## Proteome of laser-microdissected nuclei from human U2OS FUCCI osteosarcoma cells (1 to 511 of 3070)

Nuclei were cut individually by automated laser microdissection from cultured U2OS osteosarcoma cells. They were pooled into small samples and analysed by ultra-sensitive label-free mass spectrometry. The cells carry the FUCCI cell-cycle reporter, in which fluorescent proteins fused to CDT1 and geminin mark G1 and S/G2 cells. These nuclei were collected from a whole field of view without sorting by shape, so they represent the mixed, unclassified population.

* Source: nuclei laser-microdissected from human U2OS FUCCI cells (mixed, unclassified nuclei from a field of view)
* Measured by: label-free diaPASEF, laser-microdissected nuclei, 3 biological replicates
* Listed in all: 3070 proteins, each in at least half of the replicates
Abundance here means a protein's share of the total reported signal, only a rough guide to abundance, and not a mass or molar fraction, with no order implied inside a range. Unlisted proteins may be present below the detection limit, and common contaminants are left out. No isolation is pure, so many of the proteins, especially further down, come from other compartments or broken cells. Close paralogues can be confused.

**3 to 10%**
H2AX/H2AC21: known location: nucleus and chromosome; H2BC12: known location: nucleus and chromosome; H3-3A: known location: nucleus and chromosome; H4C1: known location: nucleus and chromosome.

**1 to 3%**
H1-2: known location: nucleus and chromosome; H1-5/H1-2/H1-1: known location: nucleus and chromosome; POTEI/ACTB/ACTA2/….

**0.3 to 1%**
ACTB/ACTG1: known location: cytoplasm and cytoskeleton; GAPDH: known location: cytoplasm and cytosol; H1-0: known location: nucleus and chromosome; H2AC21: known location: nucleus and chromosome; H2BC26: known location: nucleus and chromosome; H3-7: known location: nucleus and chromosome; HNRNPA1: known location: nucleus and cytoplasm; HNRNPA2B1: known location: nucleus and nucleoplasm; HNRNPC: known location: nucleus; HNRNPDL: known location: nucleus and cytoplasm; HNRNPK: known location: cytoplasm and nucleus; HNRNPU: known location: nucleus and chromosome; HSP90AB1: known location: cytoplasm and melanosome; LMNA: known location: nucleus and nucleoplasm; NCL: known location: nucleus and nucleolus; NPM1: known location: nucleus and nucleolus; PKM: known location: cytoplasm and nucleus; SRSF3: known location: nucleus and cytoplasm; UBB/UBC/RPS27A/…: known location: cytoplasm and nucleus; VIM: known location: cytoplasm and cytoskeleton.

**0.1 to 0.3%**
AHCY: known location: cytoplasm and melanosome; ANXA2: known location: secreted and extracellular space; APEX1: known location: nucleus and nucleolus; CFL1: known location: nucleus and cytoplasm; DDX21: known location: nucleus and nucleolus; DDX39A/DDX39B: known location: nucleus and cytoplasm; DDX5: known location: nucleus and nucleolus; DHRS2: known location: mitochondrion and nucleus; DHX9: known location: nucleus and nucleoplasm; EEF1A1/EEF1A1P5: known location: cytoplasm and nucleus; EIF4A3: known location: nucleus and cytoplasm; ELAVL1: known location: cytoplasm and nucleus; ENO1: known location: cytoplasm and cell membrane; FEN1: known location: nucleus and nucleolus; FUBP1: known location: nucleus; FUS: known location: nucleus; H1-1: known location: nucleus and chromosome; HMGA1: known location: nucleus and chromosome; HNRNPA0: known location: nucleus; HNRNPD: known location: nucleus and cytoplasm; HNRNPF: known location: nucleus and nucleoplasm; HNRNPH1: known location: nucleus and nucleoplasm; HNRNPH3: known location: nucleus; HNRNPL: known location: nucleus and nucleoplasm; HNRNPM: known location: nucleus and nucleolus; HNRNPR: known location: nucleus and microsome; HSP90AA1: known location: nucleus and cytoplasm; HSPA6; HSPA8: known location: cytoplasm and melanosome.
HSPB1: known location: cytoplasm and nucleus; ILF2: known location: nucleus and nucleolus; KHDRBS1: known location: nucleus and cytoplasm; KPNA2: known location: cytoplasm and nucleus; KRT18: known location: nucleus and cytoplasm; KRT8: known location: cytoplasm and nucleus; LDHA: known location: cytoplasm; LMNB1: known location: nucleus; LMNB2: known location: nucleus; MACROH2A1: known location: nucleus and chromosome; MATR3: known location: nucleus; MCM2: known location: nucleus and chromosome; MCM3: known location: nucleus and chromosome; MCM5: known location: nucleus and chromosome; MCM7: known location: nucleus and chromosome; NONO: known location: nucleus and nucleolus; PARP1: known location: chromosome and nucleus; PCBP1: known location: nucleus and cytoplasm; PPIA: known location: cytoplasm and secreted; PRDX1: known location: cytoplasm and melanosome; PRKDC: known location: nucleus and nucleolus; PRMT1: known location: nucleus and nucleoplasm; PRPF19: known location: nucleus and nucleoplasm; RALY: known location: nucleus; RAN: known location: nucleus and cytoplasm; RBMXL2/RBMX/RBMXL1: known location: nucleus; RPL15: known location: cytoplasm; RPL23A: known location: cytoplasm and nucleus; RPL27A: known location: cytoplasm.
RPL6: known location: cytoplasm and cytosol; RPL8: known location: cytoplasm; RPS13: known location: cytoplasm and nucleus; RPS6: known location: cytoplasm and nucleus; RPS8: known location: cytoplasm and membrane; RSL1D1: known location: nucleus and nucleolus; S100A10; SF3B1: known location: nucleus; SFPQ: known location: nucleus and cytoplasm; SNRNP70: known location: nucleus and nucleoplasm; SNRPB/SNRPN: known location: cytoplasm and cytosol; SNRPD2: known location: cytoplasm and cytosol; SNRPD3: known location: cytoplasm and cytosol; SNRPGP15/SNRPG: known location: nucleus; SRSF1: known location: cytoplasm and nucleus; SRSF7: known location: nucleus and cytoplasm; SUB1: known location: nucleus; TPM3/TPM2/TPM1/…: known location: cytoplasm and cytoskeleton; TUBA1A: known location: cytoplasm and cytoskeleton; TUBA4A: known location: cytoplasm and cytoskeleton; TUBB: known location: cytoplasm and cytoskeleton; U2AF2: known location: nucleus; XRCC5: known location: nucleus and nucleolus; XRCC6: known location: nucleus and chromosome.

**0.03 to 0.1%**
ACIN1: known location: nucleus and nucleoplasm; ACLY: known location: cytoplasm and cytosol; ACSL3: known location: mitochondrion and peroxisome; ACTL6A: known location: nucleus; ACTN1: known location: cytoplasm and cytoskeleton; ADAR: known location: cytoplasm and nucleus; AHNAK: known location: nucleus; ALDOA: known location: cytoplasm and myofibril; ALYREF: known location: nucleus and cytoplasm; ANP32A: known location: nucleus and cytoplasm; ANP32E: known location: cytoplasm and nucleus; ANXA1: known location: nucleus and cytoplasm; ANXA5; API5: known location: nucleus and cytoplasm; AQR: known location: nucleus and nucleoplasm; ARF4/ARF5: known location: Golgi and membrane; ASNS; ATP5F1A: known location: mitochondrion and cell membrane; ATP5F1B: known location: mitochondrion; BAZ1A: known location: nucleus; BAZ1B: known location: nucleus; BCLAF1: known location: cytoplasm and nucleus; BLM: known location: nucleus; BOP1: known location: nucleus and nucleolus; BRD10: known location: nucleus.
BRIX1: known location: nucleus and nucleolus; BUB3: known location: nucleus and chromosome; CALR: known location: endoplasmic reticulum and cytoplasm; CBX1: known location: nucleus; CBX3: known location: nucleus; CCAR1: known location: cytoplasm and perinuclear region; CCAR2: known location: nucleus and cytoplasm; CCT3: known location: cytoplasm; CCT4: known location: cytoplasm and melanosome; CCT5: known location: cytoplasm and cytoskeleton; CCT6A: known location: cytoplasm; CCT7: known location: cytoplasm; CCT8: known location: cytoplasm and cytoskeleton; CDC5L: known location: nucleus and cytoplasm; CDK1: known location: nucleus and cytoplasm; CELF1: known location: nucleus and cytoplasm; CGGBP1: known location: nucleus; CHD3/CHD4: known location: nucleus and pml body; CHD4: known location: nucleus and cytoplasm; CIRBP: known location: nucleus and nucleoplasm; CLIC1: known location: nucleus and cytoplasm; CLTC: known location: cytoplasmic vesicle membrane and membrane; CLTCL1/CLTC: known location: cytoplasmic vesicle membrane and membrane; COPA: known location: cytoplasm and Golgi; CPSF6: known location: nucleus and nucleoplasm.
CPSF7: known location: nucleus and cytoplasm; CS: known location: mitochondrion; CSE1L: known location: cytoplasm and nucleus; CSTF1: known location: nucleus; CSTF2: known location: nucleus; CT45A6/CT45A5/CT45A10/…; CTNNA1: known location: cytoplasm and cytoskeleton; DAD1: known location: endoplasmic reticulum; DDB1: known location: cytoplasm and nucleus; DDOST: known location: endoplasmic reticulum; DDX1: known location: nucleus and cytoplasm; DDX17: known location: nucleus and nucleolus; DDX18: known location: nucleus and nucleolus; DDX23: known location: nucleus and chromosome; DDX27: known location: nucleus and nucleolus; DDX39B: known location: nucleus and cytoplasm; DDX42: known location: cytoplasm and nucleus; DDX46: known location: nucleus and cajal body; DDX47: known location: nucleus and nucleolus; DDX50: known location: nucleus and nucleolus; DEK: known location: nucleus; DERL1: known location: endoplasmic reticulum; DHX15: known location: nucleus and nucleolus; DKC1: known location: nucleus and nucleolus; DNAJB1: known location: cytoplasm and nucleus.
DNAJC8: known location: nucleus; DNAJC9: known location: nucleus and cytoplasm; DNMT1: known location: nucleus; EEF1B2; EEF1D: known location: nucleus; EEF1G; EEF2: known location: cytoplasm and nucleus; EFTUD2: known location: nucleus; EIF2S1: known location: cytoplasm and stress granule; EIF3H: known location: cytoplasm; EIF4A1: known location: cytoplasm and perinuclear region; EIF4B; EIF4H: known location: cytoplasm and perinuclear region; EIF5A: known location: cytoplasm and nucleus; EMD: known location: nucleus; EMG1: known location: nucleus and nucleolus; ERH: known location: nucleus; EWSR1: known location: nucleus and cytoplasm; EXOSC10: known location: cytoplasm and nucleus; EXOSC9: known location: cytoplasm and nucleus; EZHIP: known location: nucleus and cytoplasm; EZR: known location: apical cell membrane and cell projection; FABP5: known location: cytoplasm and nucleus; FAM98B: known location: nucleus and cytoplasm; FASN: known location: cytoplasm and melanosome.
FBL: known location: nucleus and nucleolus; FLNA: known location: cytoplasm and cell cortex; FLNC: known location: cytoplasm and membrane; FSCN1: known location: cytoplasm and cytosol; FTSJ3: known location: nucleus and nucleolus; FUBP3: known location: nucleus; GANAB: known location: endoplasmic reticulum and Golgi; GMPS: known location: cytoplasm and cytosol; GTF2F2: known location: nucleus; H1-10: known location: nucleus and chromosome; H2AZ1/H2AZ2: known location: nucleus and chromosome; HADHB: known location: mitochondrion and endoplasmic reticulum; HDAC1/HDAC2: known location: nucleus; HDGF: known location: nucleus and cytoplasm; HINT1: known location: cytoplasm and nucleus; HMGB1: known location: nucleus and chromosome; HMGB2: known location: nucleus and chromosome; HMGB3: known location: nucleus and chromosome; HNRNPA3: known location: nucleus; HNRNPAB: known location: nucleus and cytoplasm; HNRNPH2: known location: nucleus and nucleoplasm; HP1BP3: known location: nucleus and chromosome; HSD17B10: known location: mitochondrion; HSP90B1: known location: endoplasmic reticulum and sarcoplasmic reticulum lumen; HSPA1A/HSPA1B: known location: cytoplasm and nucleus.
HSPA4: known location: cytoplasm; HSPA5: known location: endoplasmic reticulum and melanosome; HSPA9: known location: mitochondrion and nucleus; HSPD1: known location: mitochondrion; HSPE1: known location: mitochondrion; ILF3: known location: nucleus and nucleolus; IMP4: known location: nucleus and nucleolus; IMPDH2: known location: cytoplasm and nucleus; ITGA3: known location: cell membrane and cell projection; ITGB1: known location: cell membrane and cell projection; KHSRP: known location: nucleus and cytoplasm; KIF4A: known location: nucleus and cytoplasm; KPNA3/KPNA4: known location: cytoplasm and nucleus; KPNB1: known location: cytoplasm and nucleus; LASP1: known location: cytoplasm and cell cortex; LBR: known location: nucleus and endoplasmic reticulum; LDHB: known location: cytoplasm and mitochondrion; LGALS1: known location: secreted and extracellular space; LRPPRC: known location: mitochondrion and nucleus; LRRC59: known location: microsome membrane and endoplasmic reticulum; LSM3: known location: nucleus; LSM8: known location: nucleus; MACROH2A2: known location: nucleus and chromosome; MAGEA4; MAGED2.
MAGOH/MAGOHB: known location: nucleus and cytoplasm; MAGT1: known location: cell membrane and endoplasmic reticulum; MAPK1: known location: cytoplasm and cytoskeleton; MCM4: known location: nucleus and chromosome; MCM6: known location: nucleus and chromosome; MDH2: known location: mitochondrion; MKI67: known location: chromosome and nucleus; MMP3: known location: secreted and extracellular space; MSH2: known location: nucleus and chromosome; MSH6: known location: nucleus and chromosome; MSN: known location: cell membrane and cytoplasm; MTA2: known location: nucleus; MTHFD1: known location: cytoplasm; MTREX: known location: nucleus and nucleoplasm; MYEF2: known location: nucleus; MYH9: known location: cytoplasm and cytoskeleton; MYL6; NASP: known location: cytoplasm and nucleus; NAT10: known location: nucleus and nucleolus; NES; NME1/NME2: known location: cytoplasm and nucleus; NME2P1/NME1/NME2; NOLC1: known location: nucleus and nucleolus; NOP2: known location: nucleus and nucleolus; NOP56: known location: nucleus and nucleolus.
NOP58: known location: nucleus and nucleolus; NSUN2: known location: nucleus and nucleolus; NUDT21: known location: nucleus and cytoplasm; NUMA1: known location: nucleus and nucleoplasm; NUP93: known location: nucleus and nuclear pore complex; P4HB: known location: endoplasmic reticulum and melanosome; PA2G4: known location: cytoplasm and nucleus; PABPC1: known location: cytoplasm and stress granule; PABPN1: known location: nucleus and cytoplasm; PAICS; PCBP2: known location: nucleus and cytoplasm; PCBP4/PCBP1/PCBP2: known location: cytoplasm; PCNA: known location: nucleus; PDCD11: known location: nucleus and nucleolus; PDIA3: known location: endoplasmic reticulum and melanosome; PDIA6: known location: endoplasmic reticulum and cell membrane; PES1: known location: nucleus and nucleolus; PFN1: known location: cytoplasm and cytoskeleton; PGD: known location: cytoplasm; PGK1: known location: cytoplasm and cytosol; PGRMC1: known location: microsome membrane and smooth endoplasmic reticulum membrane; PHB1: known location: mitochondrion and nucleus; PHB2: known location: mitochondrion and cytoplasm; PHF5A: known location: nucleus; PHGDH.
PLEC: known location: cytoplasm and cytoskeleton; PNN: known location: nucleus and cell junction; POLD1: known location: nucleus; POLD3: known location: cytoplasm and nucleus; PPA1: known location: cytoplasm; PPIB: known location: virion and endoplasmic reticulum; PPM1G: known location: cytoplasm and membrane; PPME1; PPP1CA: known location: cytoplasm and nucleus; PPP1CC/PPP1CA/PPP1CB: known location: cytoplasm and nucleus; PPP2CA: known location: cytoplasm and nucleus; PRPF40A: known location: nucleus; PRPF6: known location: nucleus and nucleoplasm; PRPF8: known location: nucleus; PSMA1: known location: cytoplasm and nucleus; PSMA4: known location: cytoplasm and nucleus; PSMA7: known location: cytoplasm and nucleus; PSMB6: known location: cytoplasm and nucleus; PSMB7: known location: cytoplasm and nucleus; PSMC1: known location: cytoplasm and nucleus; PSMC2: known location: cytoplasm; PSMD11: known location: nucleus and cytoplasm; PSMD13; PSME3: known location: nucleus and cytoplasm; PTBP1: known location: nucleus.
PUF60: known location: nucleus; QKI: known location: nucleus and cytoplasm; RAB11B: known location: recycling endosome membrane and cytoplasmic vesicle; RAB1A/RAB1B: known location: Golgi and endoplasmic reticulum; RAB35: known location: cell membrane and membrane; RAC1: known location: cell membrane and melanosome; RACK1: known location: cell membrane and cytoplasm; RAD50: known location: nucleus and chromosome; RANBP1; RANGAP1: known location: cytoplasm and nucleus; RBBP4/RBBP7: known location: nucleus and chromosome; RBM14: known location: nucleus and nucleolus; RBM15: known location: nucleus and nucleoplasm; RBM17: known location: nucleus; RBM22: known location: nucleus and cytoplasm; RBM25: known location: nucleus and cytoplasm; RBM3: known location: nucleus and cytoplasm; RBM39: known location: nucleus; RBM4B/RBM4: known location: nucleus and nucleolus; RBM8A: known location: nucleus and cytoplasm; RBMX/RBMXL1: known location: nucleus; RCC1: known location: nucleus and chromosome; RCC2: known location: nucleus and nucleolus; RECQL: known location: nucleus; RFC2: known location: nucleus.
RFC3: known location: nucleus; RFC4: known location: nucleus; RFC5: known location: nucleus; RIOX1: known location: nucleus and nucleolus; RNH1: known location: cytoplasm and nucleus; RNMT: known location: nucleus; RPA1: known location: nucleus and pml body; RPL10A: known location: cytoplasm; RPL11: known location: nucleus and nucleolus; RPL12: known location: cytoplasm; RPL13: known location: cytoplasm; RPL13A: known location: cytoplasm; RPL14: known location: cytoplasm; RPL17: known location: cytoplasm; RPL18: known location: cytoplasm and cytosol; RPL19: known location: cytoplasm; RPL22: known location: cytoplasm; RPL23: known location: cytoplasm; RPL24: known location: cytoplasm; RPL26/RPL26L1: known location: cytoplasm; RPL27: known location: cytoplasm and cytosol; RPL28: known location: cytoplasm; RPL3: known location: nucleus and nucleolus; RPL30: known location: cytoplasm; RPL31: known location: cytoplasm.
RPL34: known location: cytoplasm and cytosol; RPL35: known location: cytoplasm; RPL35A: known location: cytoplasm; RPL38: known location: cytoplasm; RPL4: known location: cytoplasm; RPL7: known location: cytoplasm; RPL7A: known location: cytoplasm; RPL9: known location: cytoplasm; RPLP0: known location: nucleus and cytoplasm; RPLP2; RPN1: known location: endoplasmic reticulum and melanosome; RPN2: known location: endoplasmic reticulum; RPS10: known location: cytoplasm and nucleus; RPS11: known location: cytoplasm and nucleus; RPS14: known location: cytoplasm and nucleus; RPS15A: known location: cytoplasm and nucleus; RPS16: known location: cytoplasm and nucleus; RPS17: known location: cytoplasm and nucleus; RPS18: known location: cytoplasm; RPS19: known location: cytoplasm and nucleus; RPS2: known location: cytoplasm and nucleus; RPS25: known location: cytoplasm; RPS26: known location: cytoplasm and cytosol; RPS3: known location: cytoplasm and nucleus; RPS3A: known location: cytoplasm and nucleus.
RPS4X: known location: cytoplasm and nucleus; RPS5: known location: cytoplasm and nucleus; RPS7: known location: cytoplasm and cytoskeleton; RPS9: known location: cytoplasm and nucleus; RPSA: known location: cell membrane and cytoplasm; RRP1: known location: nucleus and nucleolus; RRP12: known location: nucleus and nucleolus; RRP9: known location: nucleus and nucleolus; RRS1: known location: nucleus and nucleolus; RTCB: known location: nucleus and cytoplasm; RTRAF: known location: nucleus and cytoplasm; RUVBL1: known location: nucleus and nucleoplasm; RUVBL2: known location: nucleus and nucleoplasm; SAP18: known location: nucleus and cytoplasm; SARNP: known location: nucleus; SEC61B: known location: endoplasmic reticulum; SET: known location: cytoplasm and cytosol; SF1: known location: nucleus; SF3A1: known location: nucleus; SF3A2: known location: nucleus; SF3A3: known location: nucleus; SF3B2: known location: nucleus; SF3B3: known location: nucleus; SF3B6: known location: nucleus; SFN: known location: cytoplasm and nucleus.
SHMT2: known location: mitochondrion and cytoplasm; SLC25A5/SLC25A6: known location: mitochondrion and membrane; SMARCA5: known location: nucleus and chromosome; SMARCC1: known location: nucleus and cytoplasm; SMARCC2: known location: nucleus; SMC1A: known location: nucleus and chromosome; SMU1: known location: cytoplasm and nucleus; SND1: known location: cytoplasm and nucleus; SNRNP200: known location: nucleus; SNRPA: known location: nucleus; SNRPA1: known location: nucleus; SNRPB2: known location: nucleus; SNRPD1: known location: cytoplasm and cytosol; SNRPE: known location: cytoplasm and cytosol; SNU13: known location: nucleus and nucleolus; SNW1: known location: nucleus; SON: known location: nucleus; SRP14: known location: cytoplasm; SRRM2: known location: nucleus; SRRT: known location: nucleus and nucleoplasm; SRSF10: known location: nucleus and cytoplasm; SRSF11: known location: nucleus; SRSF5: known location: nucleus; SRSF6: known location: nucleus; SRSF9: known location: nucleus.
SSB: known location: nucleus; SSR1: known location: endoplasmic reticulum; SSRP1: known location: nucleus and nucleolus; STIP1: known location: cytoplasm and nucleus; STMN1: known location: cytoplasm and cytoskeleton; SUMO1: known location: nucleus and cytoplasm; SUPT16H: known location: nucleus and chromosome; SYNCRIP: known location: cytoplasm and microsome; TAF15: known location: nucleus and cytoplasm; TARDBP: known location: nucleus and cytoplasm; TBL3: known location: nucleus and nucleolus; TCEA1: known location: nucleus; TCERG1: known location: nucleus; TCOF1: known location: nucleus and nucleolus; TCP1: known location: cytoplasm and cytosol; TFRC: known location: cell membrane and melanosome; THRAP3: known location: nucleus and nucleoplasm; TKT; TLN1: known location: cell projection and ruffle membrane; TMED9: known location: endoplasmic reticulum and Golgi; TMEM109: known location: nucleus and endoplasmic reticulum; TMPO: known location: nucleus and chromosome; TMX1: known location: endoplasmic reticulum and mitochondrion; TOP1: known location: nucleus and nucleolus; TOP2A: known location: cytoplasm and nucleus.
TPR: known location: nucleus and nuclear pore complex; TRA2B: known location: nucleus; TRAP1: known location: mitochondrion; TRIM28: known location: nucleus; TUFM: known location: mitochondrion; TXN: known location: nucleus and cytoplasm; U2AF1: known location: nucleus; U2SURP: known location: nucleus; UBTF: known location: nucleus and nucleolus; UFD1: known location: nucleus and cytoplasm; USP5: known location: cytoplasm and stress granule; USP7: known location: nucleus and cytoplasm; VCP: known location: cytoplasm and cytosol; VDAC1: known location: mitochondrion and cell membrane; VDAC2: known location: mitochondrion and membrane; WBP11: known location: nucleus and cytoplasm; XRN2: known location: nucleus and nucleolus; YES1: known location: cell membrane and cytoplasm; YLPM1: known location: nucleus; YWHAZ: known location: cytoplasm and melanosome; ZFR: known location: nucleus and cytoplasm; ZNF326: known location: nucleus; ZNF638: known location: nucleus.

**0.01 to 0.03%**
EIF3E: known location: cytoplasm and nucleus; EXOSC5: known location: nucleus and nucleolus; NUP98: known location: nucleus and nuclear pore complex; USP39: known location: nucleus.

Core and linker histones lead the list, followed by nucleophosmin, nucleolin and many hnRNP and SR splicing factors, as expected for chromatin and nuclear RNA-processing machinery. Actin, tubulins, vimentin, GAPDH and heat-shock proteins also rank high, most likely from cytoplasm clinging to the laser-cut nuclei, so the material is an enriched rather than a pure nuclear fraction. Values are each protein's share of the total measured intensity, not absolute amounts.